Arid3a, AT-rich interactive domain-containing protein 3A in Mus musculus [Q62431]

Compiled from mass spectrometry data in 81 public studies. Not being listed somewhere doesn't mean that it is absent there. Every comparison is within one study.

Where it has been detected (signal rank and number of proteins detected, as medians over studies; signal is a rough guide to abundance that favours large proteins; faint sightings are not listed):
blood progenitor cells [no. 1100 of 8300 (1 study)]
posterior presomitic mesoderm [no. 1300 of 7400 (1 study)]
anterior presomitic mesoderm [no. 1300 of 7500 (1 study)]
somites [no. 1400 of 7500 (1 study)]
bone marrow inflammatory monocytes [no. 1700 of 6700 (1 study)]
bone marrow neutrophils [no. 1400 of 4000 (3 studies, 1100 to 1800)]
head [no. 1800 of 5800 (1 study)]
B cells [no. 2100 of 6500 (3 studies, 1900 to 4200)]
blood myeloid cells [no. 2100 of 6000 (1 study)]
AML cells [no. 2100 of 5600 (1 study)]
femur [no. 2300 of 6200 (1 study)]
bone marrow monocytes [no. 1900 of 4100 (1 study)]
pre-B cells [no. 1700 of 3100 (1 study)]
pelvis [no. 2300 of 6100 (1 study)]
forearm bone [no. 2400 of 6400 (1 study)]
synovial fluid cells [no. 1700 of 3100 (1 study)]
lineage-negative bone marrow cells [no. 2000 of 4000 (1 study)]
Hoxb8-derived neutrophils [no. 2100 of 3900 (1 study)]
embryo [no. 2600 of 5700 (1 study)]
leukemia stem cells [no. 2800 of 6100 (2 studies, 1100 to 4500)]
embryonic stem cells [no. 2900 of 6100 (3 studies, 2000 to 4900)]
BV-2 cells [no. 2900 of 6100 (2 studies, 2900 to 3000)]
activated B cells [no. 3300 of 7800 (2 studies, 2800 to 3900)]
Th2 cells [no. 3200 of 7200 (2 studies, 3000 to 3400)]
spleen B cells [no. 3100 of 5900 (2 studies, 2900 to 3200)]
bone marrow pro/pre-B cells [no. 2700 of 4200 (1 study)]
lung neutrophils [no. 2700 of 4200 (1 study)]
fetal liver HSPCs [no. 2600 of 3800 (1 study)]
gastruloids [no. 3300 of 5500 (1 study)]
CD4+ T cells [no. 4000 of 7400 (2 studies, 3300 to 4700)]
spleen [no. 4200 of 8300 (5 studies, 3700 to 6200)]
CGR8 cells [no. 3700 of 6000 (1 study)]
bone marrow [no. 3800 of 6200 (3 studies, 1800 to 4300)]
immortalized bone marrow-derived macrophages [no. 3800 of 6300 (1 study)]
spermatogonia [no. 4100 of 7300 (1 study)]
activated splenocytes [no. 3400 of 5000 (1 study)]
E0771 cells [no. 3800 of 6000 (1 study)]
pluripotent stem cells [no. 4100 of 7000 (1 study)]
microglia [no. 4300 of 7000 (3 studies, 3100 to 6400)]
embryo head [no. 4400 of 7400 (1 study)]
BMA3.1A7 cells [no. 3800 of 5500 (1 study)]
Th17 cells [no. 4000 of 6000 (1 study)]
testis [no. 5100 of 9500 (2 studies, 4700 to 5400)]
T cells [no. 4500 of 7400 (1 study)]
CD8+ T cells [no. 4800 of 7900 (1 study)]
hippocampus [no. 4200 of 6000 (1 study)]
hematopoietic progenitor cells [no. 4400 of 6600 (1 study)]
spinal cord macrophages [no. 5100 of 8400 (1 study)]
IMG microglial cells [no. 5100 of 8100 (1 study)]
spermatocytes [no. 4800 of 7000 (1 study)]

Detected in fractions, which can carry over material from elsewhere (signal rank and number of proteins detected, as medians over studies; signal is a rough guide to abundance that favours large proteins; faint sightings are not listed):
bone marrow neutrophils, neutrophil extracellular traps [no. 1300 of 4600 (1 study)]
pluripotent stem cells, chromatin [no. 1500 of 5600 (1 study)]
bone marrow, cytoplasm [no. 2100 of 7300 (1 study)]

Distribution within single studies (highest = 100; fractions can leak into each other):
fractions of neural stem cells: nucleus 100, whole 38, cytosol 11

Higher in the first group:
LPS + IL-4 stimulation vs naive, in primary B cells from mouse lymph nodes, activated in culture: 5.6-fold (n=3)
activated vs naive, in primary B cells from mouse lymph nodes: 2-fold (n=3)
LPS and IL-4 (24 h) vs naive, in CD19+ B cells sorted from lymph nodes of adult C57BL/6 mice: 1.7-fold (n=3)
anti-CD40 + IL-4 (40 h) vs naive, in B cells purified from lymph nodes of adult C57BL/6 mice: 3-fold (n=3)
anti-IgM (40 h) vs naive, in B cells purified from lymph nodes of adult C57BL/6 mice: 3.5-fold (n=3)
anti-IgM + anti-CD40 (40 h) vs naive, in B cells purified from lymph nodes of adult C57BL/6 mice: 3.2-fold (n=3)
anti-IgM + anti-CD40 + IL-4 (40 h) vs naive, in B cells purified from lymph nodes of adult C57BL/6 mice: 3.4-fold (n=3)
anti-IgM + IL-4 (40 h) vs naive, in B cells purified from lymph nodes of adult C57BL/6 mice: 3.9-fold (n=3)
CPT1 inhibitor vs none, both under mTOR inhibitor for 5 days, in single pre-implantation mouse embryos: 1.6-fold (n=4)
CD3/CD28 stimulation for 48 h vs not stimulated, Foxk1 knockout, in CD8+ T cells from wild-type mice: 3-fold (n=4)
serum/LIF steady state vs 2iL ground state, in mouse E14Tg2a embryonic stem cells: quantified only in SL steady state (n=3)
epiblast-like stem cells (72 h) vs 2iL ground state, in mouse E14Tg2a embryonic stem cells: quantified only in EpiLSC (n=3)
wild-type LSD1 rescue vs Lsd1 knockout, in mouse CCE embryonic stem cells: 1.5-fold (n=4)
catalytic-mutant LSD1 (A540E/K662A) rescue vs Lsd1 knockout, in mouse CCE embryonic stem cells: 1.4-fold (n=4)
120 h vs 0 h, in mouse embryonic stem cell-derived gastruloids: 2.5-fold (n=3)
96 h vs 0 h, in mouse embryonic stem cell-derived gastruloids: 2.2-fold (n=3)
6-AN/Cys@ZIF-8 (24 h) vs untreated, in mouse Hepa1-6 hepatoma cells: 3.2-fold (n=4)
day 4 neutrophils vs day 0 progenitors, control cells, in neutrophils differentiated from mouse Hoxb8 cells for 4 days vs mouse Hoxb8 cell-derived progenitors, before differentiation: 4.2-fold (n=3)
LPS (24 h) vs untreated, in wild type cells, in immortalized adult-derived mouse microglial (IMG) cells: 1.9-fold (n=3)
round spermatids vs late diplotene spermatocytes, in sorted male germ cells from mouse testis: 9.6-fold (n=3)

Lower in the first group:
MYCi361 vs untreated, both activated, in primary B cells from mouse lymph nodes: 1.7-fold (n=3)
TLR9 ligand added vs none, in Rock1 knockout B cells stimulated with anti-IgM and anti-CD40, in splenic CD23+ B cells from mice, purified and stimulated in vitro: 1.4-fold (n=4)
Compound 27 Elovl1 inhibitor (5 days) vs vehicle, in cytoplasmic fraction of bone marrow cells from INR leukemic mice co-cultured with bone marrow endothelial cells: 1.6-fold (n=3)
Compound 27 Elovl1 inhibitor (7 days) vs vehicle, in membrane fraction of bone marrow cells from INR leukemic mice co-cultured with bone marrow endothelial cells: 1.6-fold (n=3)
leukemia with heterozygous mutant IL7R vs control pro/pre-B cells, in sorted CD45-intermediate B220-intermediate IgM-negative pro- and pre-B cell precursors from bone marrow of mice: 1.8-fold (n=3)
CYLD-deficient vs wild-type, day 4 of reprogramming, in mouse embryonic fibroblasts and early iPSC colonies during reprogramming with Yamanaka factors: 2-fold (n=3)
Lsd1 knockout vs wild type, in mouse CCE embryonic stem cells: 1.5-fold (n=4)
48 h vs 0 h, in mouse embryonic stem cell-derived gastruloids: 1.9-fold (n=3)
interleukin-4 (24 h) vs untreated, in Kdm5b knockout cells, in immortalized adult-derived mouse microglial (IMG) cells: 2-fold (n=3)
Foxn1 overexpression vs GFP control, both in normoxia, in cultured mouse keratinocytes co-cultured with dermal fibroblasts: 1.6-fold
IL-4 vs untreated, in cultured primary mouse mast cells: 1.6-fold (n=4)
IgE and IL-4 vs untreated, in cultured primary mouse mast cells: 2-fold (n=4)
IgE, IL-4 and IL-33 vs untreated, in cultured primary mouse mast cells: 1.5-fold (n=4)
LPS vs untreated, in ROSA control knockout cells, in RAW264.7-Dox-Cas9 mouse macrophage cells with Cas9 induced by doxycycline: 2-fold (n=3)
zygotene vs leptotene spermatocytes, in sorted male germ cells from mouse testis: 4.5-fold (n=3)

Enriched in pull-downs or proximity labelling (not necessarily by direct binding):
BRD2 (anti-mAID) pull-down vs IgG control, in anti-mAID pull-downs from nuclear extracts of mouse embryonic stem cells with endogenous BRD2-mAID-V5: quantified only in BRD2 pull-down (n=3)

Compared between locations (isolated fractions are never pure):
BFP-positive vs reporter-negative cells, in FACS-sorted cells from mouse embryonic stem cell-derived gastruloids: 3.8-fold lower (n=3)
nucleus vs whole cell input, in mouse neural stem cells: 2.6-fold higher (n=4)
nucleus vs cytosol, in mouse neural stem cells: 8.5-fold higher (n=4)
pDC vs cDC1, in Mus musculus: 3.9-fold higher (n=4)
pDC vs cDC2, in Mus musculus: 3.1-fold higher (n=4)

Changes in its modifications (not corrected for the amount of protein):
S101 phosphorylation (Q62431): 72 h of epiblast-like cell induction vs untreated, in mouse embryonic stem cells (E14TG2a) differentiated towards epiblast-like cells: 3.1-fold lower (n=4)
S102 phosphorylation (Q62431): 72 h of epiblast-like cell induction vs untreated, in mouse embryonic stem cells (E14TG2a) differentiated towards epiblast-like cells: 3.4-fold lower (n=4)
S127 phosphorylation (Q62431): dexamethasone vs untreated, both insulin-stimulated, in mouse 3T3-L1 adipocytes differentiated in culture: 4.2-fold higher (n=4)
S127 phosphorylation (Q62431): dexamethasone vs untreated, both unstimulated, in mouse 3T3-L1 adipocytes differentiated in culture: 2.7-fold higher (n=4)
S339 phosphorylation (Q62431): 4OHT induction of cRAF-ErT2 (2 h) vs non-induced, both with DMSO, in Erk1-knockout, Erk2-null mouse embryonic stem cells expressing analogue-sensitive Erk2 Q103A and inducible cRAF-ErT2: 3.1-fold higher (n=3)
S339 phosphorylation (Q62431): 1-NM-PP1 vs DMSO pretreatment, both with 4OHT induction, in Erk1-knockout, Erk2-null mouse embryonic stem cells expressing analogue-sensitive Erk2 Q103A and inducible cRAF-ErT2: 2.4-fold lower (n=3)
S77 phosphorylation (Q62431): dexamethasone vs untreated, both unstimulated, in mouse 3T3-L1 adipocytes differentiated in culture: 1.9-fold higher (n=4)
S78 phosphorylation (Q62431): ruxolitinib and EPO vs EPO alone, wild-type JAK2, in mouse Ba/F3 pro-B cells expressing JAK2: 1.5-fold higher (n=4)
S78 phosphorylation (Q62431): etoposide (0.5 µM, 4 h) vs untreated, in mouse embryonic stem cells grown in SILAC medium: 1.6-fold higher (n=2)
S82 phosphorylation (Q62431): dexamethasone vs untreated, both unstimulated, in mouse 3T3-L1 adipocytes differentiated in culture: 3.1-fold higher (n=4)
S82 phosphorylation (Q62431): ruxolitinib and EPO vs EPO alone, wild-type JAK2, in mouse Ba/F3 pro-B cells expressing JAK2: 1.6-fold higher (n=4)
S82 phosphorylation (Q62431): 72 h of epiblast-like cell induction vs untreated, in mouse embryonic stem cells (E14TG2a) differentiated towards epiblast-like cells: 2.2-fold lower (n=4)
S89 phosphorylation (Q62431): ruxolitinib and EPO vs EPO alone, wild-type JAK2, in mouse Ba/F3 pro-B cells expressing JAK2: 1.5-fold higher (n=4)
S89 phosphorylation (Q62431): 72 h of epiblast-like cell induction vs untreated, in mouse embryonic stem cells (E14TG2a) differentiated towards epiblast-like cells: 2.2-fold lower (n=4)
T132 phosphorylation (Q62431): dexamethasone vs untreated, both insulin-stimulated, in mouse 3T3-L1 adipocytes differentiated in culture: 2.5-fold higher (n=4)
T132 phosphorylation (Q62431): JAK2 V617F vs wild-type JAK2, both untreated, in mouse Ba/F3 pro-B cells expressing JAK2: 2.9-fold lower (n=4)
T132 phosphorylation (Q62431): EPO vs untreated, wild-type JAK2, in mouse Ba/F3 pro-B cells expressing JAK2: 2.5-fold lower (n=4)
T132 phosphorylation (Q62431): ruxolitinib and EPO vs EPO alone, wild-type JAK2, in mouse Ba/F3 pro-B cells expressing JAK2: 2.8-fold higher (n=4)
T132 phosphorylation (Q62431): Ybx1 shRNA knockdown vs non-targeting shRNA, in mouse Ba/F3 pro-B cells expressing JAK2 V617F: 1.8-fold higher (n=4)
T132 phosphorylation (UID130189): 0.1 Gy X-rays vs unirradiated, 24 h after irradiation, in mouse IB10 embryonic stem cells: 2.2-fold higher (n=6)